# sept7a (Septin) in Danio rerio [F1REC2]

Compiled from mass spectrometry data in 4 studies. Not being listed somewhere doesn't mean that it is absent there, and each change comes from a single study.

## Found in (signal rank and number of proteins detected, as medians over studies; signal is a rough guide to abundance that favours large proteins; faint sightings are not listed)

* larva	#800 of 6000 (1 study)
* eye	#590 of 2700 (1 study)
* embryo	#1000 of 7700 (1 study)
* larval trunk	#1600 of 5700 (1 study)